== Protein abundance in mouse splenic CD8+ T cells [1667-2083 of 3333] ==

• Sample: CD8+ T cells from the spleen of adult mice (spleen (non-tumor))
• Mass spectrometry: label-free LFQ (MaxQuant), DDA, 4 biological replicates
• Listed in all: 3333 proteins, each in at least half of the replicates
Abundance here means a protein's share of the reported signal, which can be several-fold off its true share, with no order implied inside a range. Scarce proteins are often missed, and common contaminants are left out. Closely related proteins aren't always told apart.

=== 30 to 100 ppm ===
gene name	description
Aaas	Aladin
Agps	Alkyldihydroxyacetonephosphate synthase, peroxisomal
Alad	Delta-aminolevulinic acid dehydratase
Aldh4a1	Delta-1-pyrroline-5-carboxylate dehydrogenase, mitochondrial
Anxa1	Annexin A1
Apobec3	DNA dC->dU-editing enzyme APOBEC-3
Arhgap17	Rho GTPase-activating protein 17
Arhgef7	Rho guanine nucleotide exchange factor 7
Arl1	ADP-ribosylation factor-like protein 1
Armc8	Armadillo repeat-containing protein 8
Atp6v1h	V-type proton ATPase subunit H
Babam2	BRISC and BRCA1-A complex member 2
Bid	BH3-interacting domain death agonist
Camk2d	Calcium/calmodulin-dependent protein kinase type II subunit delta
Casp6	Caspase-6
Cd2ap	CD2-associated protein
Cd47	Leukocyte surface antigen CD47
Cd8a	T-cell surface glycoprotein CD8 alpha chain
Cdk1	Cyclin-dependent kinase 1
Celf1	CUGBP Elav-like family member 1
Clns1a	Methylosome subunit pICln
Clpp	ATP-dependent Clp protease proteolytic subunit, mitochondrial
Cnot6l	CCR4-NOT transcription complex subunit 6-like
Cul3	Cullin-3
Cuta	Protein CutA
Czib	CXXC motif containing zinc binding protein
Ddx27	Probable ATP-dependent RNA helicase DDX27
Dnm3	Dynamin-3
Dnttip2	Deoxynucleotidyltransferase terminal-interacting protein 2
Dock11	Dedicator of cytokinesis protein 11
Dynlt1	Dynein light chain Tctex-type 1
Eed	Polycomb protein EED
Eef1e1	Eukaryotic translation elongation factor 1 epsilon-1
Eif2b3	Translation initiation factor eIF2B subunit gamma
Eml2	Echinoderm microtubule-associated protein-like 2
Enoph1	Enolase-phosphatase E1
Epb41l2	Band 4.1-like protein 2
Ero1a	ERO1-like protein alpha
Ets1	Protein C-ets-1
Fgd3	FYVE, RhoGEF and PH domain-containing protein 3
Frg1	Protein FRG1
Fxr1	RNA-binding protein FXR1
Gbp3	Guanylate-binding protein 3
Gna13	Guanine nucleotide-binding protein subunit alpha-13
Gnai3	Guanine nucleotide-binding protein G(i) subunit alpha-3
Gnas	Guanine nucleotide-binding protein G(s) subunit alpha isoforms short
Guk1	Guanylate kinase
Hddc2	5'-deoxynucleotidase HDDC2
Hip1r	Huntingtin-interacting protein 1-related protein
Hspa4l	Heat shock 70 kDa protein 4L
Hspbp1	Hsp70-binding protein 1
Iah1	Isoamyl acetate-hydrolyzing esterase 1 homolog
Idh1	Isocitrate dehydrogenase [NADP] cytoplasmic
Ifi30	Gamma-interferon-inducible lysosomal thiol reductase
Ifit3	Interferon-induced protein with tetratricopeptide repeats 3
Ilf3	Interleukin enhancer-binding factor 3
Ints9	Integrator complex subunit 9
Ipo4	Importin-4
Ist1	IST1 homolog
Jpt2	Jupiter microtubule associated homolog 2
Kctd12	BTB/POZ domain-containing protein KCTD12
Kpna6	Importin subunit alpha-7
Lamtor1	Ragulator complex protein LAMTOR1
Lamtor5	Ragulator complex protein LAMTOR5
Lancl1	Glutathione S-transferase LANCL1
Letm1	Mitochondrial proton/calcium exchanger protein
Limd1	LIM domain-containing protein 1
Lipa	Lysosomal acid lipase/cholesteryl ester hydrolase
Lonp1	Lon protease homolog, mitochondrial
Lrch3	DISP complex protein LRCH3
Luc7l	Putative RNA-binding protein Luc7-like 1
Ly75	Lymphocyte antigen 75
Map4k1	Mitogen-activated protein kinase kinase kinase kinase 1
Mapk3	Mitogen-activated protein kinase 3
Mbp	Myelin basic protein
Mettl26	Methyltransferase-like 26
Mrpl12	Large ribosomal subunit protein bL12m
Mtx2	Metaxin-2
Nae1	NEDD8-activating enzyme E1 regulatory subunit
Napg	Gamma-soluble NSF attachment protein
Ndufa6	NADH dehydrogenase [ubiquinone] 1 alpha subcomplex subunit 6
Ndufb10	NADH dehydrogenase [ubiquinone] 1 beta subcomplex subunit 10
Ndufs4	NADH dehydrogenase [ubiquinone] iron-sulfur protein 4, mitochondrial
Nfu1	NFU1 iron-sulfur cluster scaffold homolog, mitochondrial
Nhlrc2	NHL repeat-containing protein 2
Nisch	Nischarin
Nucks1	Nuclear ubiquitous casein and cyclin-dependent kinase substrate 1
Nudcd2	NudC domain-containing protein 2
Nup43	Nucleoporin Nup43
Opa1	Dynamin-like GTPase OPA1, mitochondrial
Pabpn1	Polyadenylate-binding protein 2
Pafah1b3	Platelet-activating factor acetylhydrolase IB subunit alpha1
Pfdn1	Prefoldin subunit 1
Pfdn5	Prefoldin subunit 5
Pin1	Peptidyl-prolyl cis-trans isomerase NIMA-interacting 1
Pitrm1	Presequence protease, mitochondrial
Pold2	DNA polymerase delta subunit 2
Polr1c	DNA-directed RNA polymerases I and III subunit RPAC1
Polr2c	DNA-directed RNA polymerase II subunit RPB3
Polr2g	DNA-directed RNA polymerase II subunit RPB7
Ppil2	RING-type E3 ubiquitin-protein ligase PPIL2
Ppm1f	Protein phosphatase 1F
Ppp3r1	Calcineurin subunit B type 1
Ppwd1	Peptidylprolyl isomerase domain and WD repeat-containing protein 1
Prorsd1	Prolyl-tRNA synthetase associated domain-containing protein 1
Psip1	PC4 and SFRS1-interacting protein
Psmg1	Proteasome assembly chaperone 1
Ptpn7	Tyrosine-protein phosphatase non-receptor type 7
Pxn	Paxillin
Q3TQI7	Splicing factor C9orf78 homolog
Qrich1	Transcriptional regulator QRICH1
Qtrt1	Queuine tRNA-ribosyltransferase catalytic subunit 1
Rab2a/Rab2b	Ras-related protein Rab-2A
Rbm12	RNA-binding protein 12
Rbm4	RNA-binding protein 4
Rcc1	Regulator of chromosome condensation
Rfc5	Replication factor C subunit 5
Rgs3	Regulator of G-protein signaling 3
Rnf20	E3 ubiquitin-protein ligase BRE1A
Rnf40	E3 ubiquitin-protein ligase BRE1B
Rpl34	Large ribosomal subunit protein eL34
Rprd2	Regulation of nuclear pre-mRNA domain-containing protein 2
Rragc/Rragd	Ras-related GTP-binding protein C
Rras2	Ras-related protein R-Ras2
Rtf1	RNA polymerase-associated protein RTF1 homolog
Sar1a	Small COPII coat GTPase SAR1A
Scamp3	Secretory carrier-associated membrane protein 3
Scly	Selenocysteine lyase
Sdr39u1	Epimerase family protein SDR39U1
Sec23a	Protein transport protein Sec23A
Sfn	14-3-3 protein sigma
Sh3glb1	Endophilin-B1
Sipa1	Signal-induced proliferation-associated protein 1
Sirt2	NAD-dependent protein deacetylase sirtuin-2
Smarcb1	SWI/SNF-related matrix-associated actin-dependent regulator of chromatin subfamily B member 1
Smarcc1	SWI/SNF complex subunit SMARCC1
Smndc1	Survival of motor neuron-related-splicing factor 30
Spcs3	Signal peptidase complex subunit 3
Srp9	Signal recognition particle 9 kDa protein
Srsf4	Serine/arginine-rich splicing factor 4
Strn3	Striatin-3
Stx12	Syntaxin-12
Surf6	Surfeit locus protein 6
Tbc1d1	TBC1 domain family member 1
Tbcb	Tubulin-folding cofactor B
Thyn1	Thymocyte nuclear protein 1
Tmed10	Transmembrane emp24 domain-containing protein 10
Tnpo3	Transportin-3
Trafd1	TRAF-type zinc finger domain-containing protein 1
Trbc1	T-cell receptor beta-1 chain C region
Trim65	E3 ubiquitin-protein ligase TRIM65
Uap1l1	UDP-N-acetylhexosamine pyrophosphorylase-like protein 1
Ube3a	Ubiquitin-protein ligase E3A
Ufm1	Ubiquitin-fold modifier 1
Usp24	Ubiquitin carboxyl-terminal hydrolase 24
Vat1	Synaptic vesicle membrane protein VAT-1 homolog
Vps28	Vacuolar protein sorting-associated protein 28 homolog
Wapl	Wings apart-like protein homolog
Wdr18	WD repeat-containing protein 18
Wipf1	WAS/WASL-interacting protein family member 1
Xpo5	Exportin-5
Ythdc1	YTH domain-containing protein 1
Zpr1	Zinc finger protein ZPR1

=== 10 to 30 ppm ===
gene	name
Abhd11	sn-1-specific diacylglycerol lipase ABHD11
Abi3	ABI gene family member 3
Abr	Active breakpoint cluster region-related protein
Acss1	Acetyl-coenzyme A synthetase 2-like, mitochondrial
Actr1b	Beta-centractin
Adgre5	Adhesion G protein-coupled receptor E5
Akr1b8	Aldose reductase-related protein 2
Akt1	RAC-alpha serine/threonine-protein kinase
Akt2	RAC-beta serine/threonine-protein kinase
Aldh1b1	Aldehyde dehydrogenase X, mitochondrial
Anapc1	Anaphase-promoting complex subunit 1
Ankrd13a	Ankyrin repeat domain-containing protein 13A
Apip	Methylthioribulose-1-phosphate dehydratase
Arf4	ADP-ribosylation factor 4
Arf6	ADP-ribosylation factor 6
Armt1	Damage-control phosphatase ARMT1
Arrb1	Beta-arrestin-1
Aspscr1	Tether containing UBX domain for GLUT4
Atad3a	ATPase family AAA domain-containing protein 3A
Atg3	Ubiquitin-like-conjugating enzyme ATG3
Atg7	Ubiquitin-like modifier-activating enzyme ATG7
Atp5f1e	ATP synthase F(1) complex subunit epsilon, mitochondrial
Atp6v0d1	V-type proton ATPase subunit d 1
Atp6v1f	V-type proton ATPase subunit F
Bag5	BAG family molecular chaperone regulator 5
Bcl7b	B-cell CLL/lymphoma 7 protein family member B
Bphl	Serine hydrolase BPHL
Btf3l4	Transcription factor BTF3 homolog 4
Camk2g	Calcium/calmodulin-dependent protein kinase type II subunit gamma
Casp7	Caspase-7
Cd2bp2	CD2 antigen cytoplasmic tail-binding protein 2
Cd3d	T-cell surface glycoprotein CD3 delta chain
Cdc23	Cell division cycle protein 23 homolog
Cdc5l	Cell division cycle 5-like protein
Cdk5rap3	CDK5 regulatory subunit-associated protein 3
Cdkn2aipnl	CDKN2AIP N-terminal-like protein
Cfap65	Cilia- and flagella-associated protein 65
Champ1	Chromosome alignment-maintaining phosphoprotein 1
Chd4	Chromodomain-helicase-DNA-binding protein 4
Ciao1	Probable cytosolic iron-sulfur protein assembly protein CIAO1
Ciao2b	Cytosolic iron-sulfur assembly component 2B
Clec2d	C-type lectin domain family 2 member D
Clic4	Chloride intracellular channel protein 4
Clybl	Citramalyl-CoA lyase, mitochondrial
Commd3	COMM domain-containing protein 3
Commd9	COMM domain-containing protein 9
Copg2	Coatomer subunit gamma-2
Cops7a	COP9 signalosome complex subunit 7a
Cox6c	Cytochrome c oxidase subunit 6C
Cpox	Oxygen-dependent coproporphyrinogen-III oxidase, mitochondrial
Csnk2a2	Casein kinase II subunit alpha'
Ctsl	Procathepsin L
Cutc	Copper homeostasis protein cutC homolog
Cwc22	Pre-mRNA-splicing factor CWC22 homolog
Cwf19l1	CWF19-like protein 1
Cyb5b	Cytochrome b5 type B
Cyld	Ubiquitin carboxyl-terminal hydrolase CYLD
Cyria	CYFIP-related Rac1 interactor A
Dapl1	Death-associated protein-like 1
Dbr1	Lariat debranching enzyme
Dbt	Lipoamide acyltransferase component of branched-chain alpha-keto acid dehydrogenase complex, mitochondrial
Dcaf8	DDB1- and CUL4-associated factor 8
Dhfr	Dihydrofolate reductase
Dhrs4	Dehydrogenase/reductase SDR family member 4
Dpp9	Dipeptidyl peptidase 9
Dut	Deoxyuridine 5'-triphosphate nucleotidohydrolase
Dynll2	Dynein light chain 2, cytoplasmic
Ecpas	Proteasome adapter and scaffold protein ECM29
Eefsec	Selenocysteine-specific elongation factor
Eif2b2	Translation initiation factor eIF2B subunit beta
Eif2b5	Translation initiation factor eIF2B subunit epsilon
Elf1	ETS-related transcription factor Elf-1
Elp2	Elongator complex protein 2
Emg1	Ribosomal RNA small subunit methyltransferase NEP1
Eno3	Beta-enolase
Fam114a2	Protein FAM114A2
Fam50a	Protein FAM50A
Fam98b	Protein FAM98B
Fnbp4	Formin-binding protein 4
Fxn	Frataxin, mitochondrial
Fxr2	RNA-binding protein FXR2
Fyn	Tyrosine-protein kinase Fyn
Galt	Galactose-1-phosphate uridylyltransferase
Ggct	Gamma-glutamylcyclotransferase
Gimap8	GTPase IMAP family member 8
Glyr1	Cytokine-like nuclear factor N-PAC
Gmeb2	Glucocorticoid modulatory element-binding protein 2
Gnl3	Guanine nucleotide-binding protein-like 3
Gnpnat1	Glucosamine 6-phosphate N-acetyltransferase
Golga3	Golgin subfamily A member 3
Grcc10	Protein C10
Gss	Glutathione synthetase
Gtf2b	Transcription initiation factor IIB
Gtpbp1	GTP-binding protein 1
Gyg1	Glycogenin-1
H1-1	Histone H1.1
Hexim1	Protein HEXIM1
Hmga1	High mobility group protein HMG-I/HMG-Y
Hnrnpr	Heterogeneous nuclear ribonucleoprotein Q
Hopx	Homeodomain-only protein
Igkc	Immunoglobulin kappa constant
IntS13	Integrator complex subunit 13
Ipo9	Importin-9
Irf2bp2	Interferon regulatory factor 2-binding protein 2
Isca2	Iron-sulfur cluster assembly 2 homolog, mitochondrial
Isy1	Pre-mRNA-splicing factor ISY1 homolog
Itgb7	Integrin beta-7
Kdm1a	Lysine-specific histone demethylase 1A
Kdm3b	Lysine-specific demethylase 3B
Klc1	Kinesin light chain 1
Lactb	Serine beta-lactamase-like protein LACTB, mitochondrial
Lage3	EKC/KEOPS complex subunit Lage3
Larp1	La-related protein 1
Lars1	Leucine--tRNA ligase, cytoplasmic
Las1l	Ribosomal biogenesis protein LAS1L
Lsm4	U6 snRNA-associated Sm-like protein LSm4
Lxn	Latexin
Ly9	T-lymphocyte surface antigen Ly-9
Lztfl1	Leucine zipper transcription factor-like protein 1
Mad1l1	Mitotic spindle assembly checkpoint protein MAD1
Mad2l1	Mitotic spindle assembly checkpoint protein MAD2A
Mak16	Protein MAK16 homolog
Man2b1	Lysosomal alpha-mannosidase
Map2k2	Dual specificity mitogen-activated protein kinase kinase 2
Map4	Microtubule-associated protein 4
Mccc1	Methylcrotonoyl-CoA carboxylase subunit alpha, mitochondrial
Mcm5	DNA replication licensing factor MCM5
Mesd	LRP chaperone MESD
Mettl3	N(6)-adenosine-methyltransferase catalytic subunit METTL3
Mms19	MMS19 nucleotide excision repair protein homolog
Morc3	MORC family CW-type zinc finger protein 3
Mphosph10	U3 small nucleolar ribonucleoprotein protein MPP10
Mpp1	55 kDa erythrocyte membrane protein
Mtr	Methionine synthase
Mtx1	Metaxin-1
Mydgf	Myeloid-derived growth factor
Naglu	Alpha-N-acetylglucosaminidase
Nat2	Arylamine N-acetyltransferase 2
Nbeal2	Neurobeachin-like protein 2
Ncor1	Nuclear receptor corepressor 1
Ndufa13	NADH dehydrogenase [ubiquinone] 1 alpha subcomplex subunit 13
Necap2	Adaptin ear-binding coat-associated protein 2
Nfkb2	Nuclear factor NF-kappa-B p100 subunit
Nfyc	Nuclear transcription factor Y subunit gamma
Ngdn	Neuroguidin
Ngly1	Peptide-N(4)-(N-acetyl-beta-glucosaminyl)asparagine amidase
Nip7	60S ribosome subunit biogenesis protein NIP7 homolog
Noc2l	Nucleolar complex protein 2 homolog
Nol11	Nucleolar protein 11
Nras/Kras/Hras	GTPase NRas
Ntpcr	Cancer-related nucleoside-triphosphatase homolog
Nubp1	Cytosolic Fe-S cluster assembly factor NUBP1
Nup58	Nucleoporin p58/p45
Osbpl9	Oxysterol-binding protein-related protein 9
Papss1	Bifunctional 3'-phosphoadenosine 5'-phosphosulfate synthase 1
Pcbd2	Pterin-4-alpha-carbinolamine dehydratase 2
Pccb	Propionyl-CoA carboxylase beta chain, mitochondrial
Pck2	Phosphoenolpyruvate carboxykinase [GTP], mitochondrial
Pdhx	Pyruvate dehydrogenase protein X component, mitochondrial
Pdk3	[Pyruvate dehydrogenase (acetyl-transferring)] kinase isozyme 3, mitochondrial
Pelp1	Proline-, glutamic acid- and leucine-rich protein 1
Pfkm	ATP-dependent 6-phosphofructokinase, muscle type
Pik3cd	Phosphatidylinositol 4,5-bisphosphate 3-kinase catalytic subunit delta isoform
Pip4k2c	Phosphatidylinositol 5-phosphate 4-kinase type-2 gamma
Pithd1	PITH domain-containing protein 1
Pitpnm1	Membrane-associated phosphatidylinositol transfer protein 1
Plekha2	Pleckstrin homology domain-containing family A member 2
Pnpo	Pyridoxine-5'-phosphate oxidase
Pofut1	GDP-fucose protein O-fucosyltransferase 1
Polr2i	DNA-directed RNA polymerase II subunit RPB9
Polr2l	DNA-directed RNA polymerases I, II, and III subunit RPABC5
Ppif	Peptidyl-prolyl cis-trans isomerase F, mitochondrial
Ppig	Peptidyl-prolyl cis-trans isomerase G
Ppil3	Peptidyl-prolyl cis-trans isomerase-like 3
Ppp1r2	Protein phosphatase inhibitor 2
Ppp2r5d	Serine/threonine-protein phosphatase 2A 56 kDa regulatory subunit
Ppp3ca	Protein phosphatase 3 catalytic subunit alpha
Ppp4r3a	Serine/threonine-protein phosphatase 4 regulatory subunit 3A
Prg2	Bone marrow proteoglycan
Prkab1	5'-AMP-activated protein kinase subunit beta-1
Prkag1	5'-AMP-activated protein kinase subunit gamma-1
Prkca	Protein kinase C alpha type
Prrc1	Protein PRRC1
Psmd10	26S proteasome non-ATPase regulatory subunit 10
Psme3ip1	PSME3-interacting protein
Psmg2	Proteasome assembly chaperone 2
Ptgr2	Prostaglandin reductase 2
Qki	KH domain-containing RNA-binding protein QKI
Rab10	Ras-related protein Rab-10
Rab11fip1	Rab11 family-interacting protein 1
Rab21	Ras-related protein Rab-21
Rab3gap1	Rab3 GTPase-activating protein catalytic subunit
Ranbp9	Ran-binding protein 9
Rbbp5	Retinoblastoma-binding protein 5
Rbbp9	Serine hydrolase RBBP9
Rbm15	RNA-binding protein 15
Rbm19	Probable RNA-binding protein 19
Rbm5	RNA-binding protein 5
Rbm6	RNA binding motif protein 6
Rbx1	E3 ubiquitin-protein ligase RBX1
Rfc4	Replication factor C subunit 4
Rflnb	Refilin-B
Rgs14	Regulator of G-protein signaling 14
Riox1	Ribosomal oxygenase 1
Rnaseh2c	Ribonuclease H2 subunit C
Rnf2	E3 ubiquitin-protein ligase RING2
Rnf31	E3 ubiquitin-protein ligase RNF31
Rsrc1	Serine/Arginine-related protein 53
Rwdd1	RWD domain-containing protein 1
Sdhc	Succinate dehydrogenase cytochrome b560 subunit, mitochondrial
Serpinb6b	NK13
Skap1	Src kinase-associated phosphoprotein 1
Skic2	Superkiller complex protein 2
Slfn5	Schlafen family member 5
Slk	STE20-like serine/threonine-protein kinase
Smap2	Stromal membrane-associated protein 2
Snrnp27	U4/U6.U5 small nuclear ribonucleoprotein 27 kDa protein
Spag9	C-Jun-amino-terminal kinase-interacting protein 4
Srp54	Signal recognition particle subunit SRP54
Steep1	STING ER exit protein
Taf6	Transcription initiation factor TFIID subunit 6
Tapbp	Tapasin
Tasor	Protein TASOR
Tbcel	Tubulin-specific chaperone cofactor E-like protein
Tecpr1	Tectonin beta-propeller repeat-containing protein 1
Thoc5	THO complex subunit 5 homolog
Tle3	Transducin-like enhancer protein 3
Tm9sf3	Transmembrane 9 superfamily member 3
Tnik	Traf2 and NCK-interacting protein kinase
Toe1	Target of EGR1 protein 1
Tomm22	Mitochondrial import receptor subunit TOM22 homolog
Tprg1l	Tumor protein p63-regulated gene 1-like protein
Trim12c	Tripartite motif-containing 12C
Trim33	E3 ubiquitin-protein ligase TRIM33
Tsg101	Tumor susceptibility gene 101 protein
Ttc1	Tetratricopeptide repeat protein 1
Tubb2a	Tubulin beta-2A chain
Uba5	Ubiquitin-like modifier-activating enzyme 5
Ube2v1	Ubiquitin-conjugating enzyme E2 variant 1
Ufd1	Ubiquitin recognition factor in ER-associated degradation protein 1
Unc119b	Protein unc-119 homolog B
Usp10	Ubiquitin carboxyl-terminal hydrolase 10
Utp23	rRNA-processing protein UTP23 homolog
Vps4a	Vacuolar protein sorting-associated protein 4A
Washc2	WASH complex subunit 2
Washc5	WASH complex subunit 5
Wdr26	WD repeat-containing protein 26
Wdr3	WD repeat-containing protein 3
Wdr4	tRNA (guanine-N(7)-)-methyltransferase non-catalytic subunit WDR4
Wdr44	WD repeat-containing protein 44
Wrap53	Telomerase Cajal body protein 1
Ykt6	Synaptobrevin homolog YKT6
Zbtb8os	Protein archease
Znf22	Zinc finger protein 22